## Bos taurus UPF1 (UPF1 RNA helicase and ATPase)

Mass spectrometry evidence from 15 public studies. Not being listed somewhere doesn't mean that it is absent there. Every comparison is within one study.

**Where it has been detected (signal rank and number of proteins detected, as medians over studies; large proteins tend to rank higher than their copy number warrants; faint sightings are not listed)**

rumen epithelium | no. 330 of 3000 (1 study)
arcuate nucleus | no. 620 of 4300 (1 study)
MDBK cells (Bos taurus with Caprine alphaherpesvirus 1) | no. 540 of 3100 (1 study)
MDBK cells | no. 550 of 3100 (1 study)
kidney | no. 740 of 5200 (1 study)
anterior pituitary | no. 650 of 3800 (1 study)
testis | no. 950 of 4400 (1 study)
granulosa cells | no. 960 of 4100 (1 study)
blastocyst | no. 860 of 2200 (2 studies, 760 to 950)
peripheral blood lymphocytes | no. 1200 of 1900 (1 study)
endometrial epithelial cells | no. 1200 of 1700 (1 study)
submandibular gland | no. 1800 of 3100 (1 study)
myoblasts | no. 2700 of 4800 (1 study)

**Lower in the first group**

estrous cycle day 8-12 vs day 5-7 [corpus luteum of German Fleckvieh dairy cows]: 3× (n=8)

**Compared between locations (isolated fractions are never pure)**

ovarian cortex vs ovarian medulla [Bos taurus decellularized extracellular matrix]: 1.6× higher (n=10)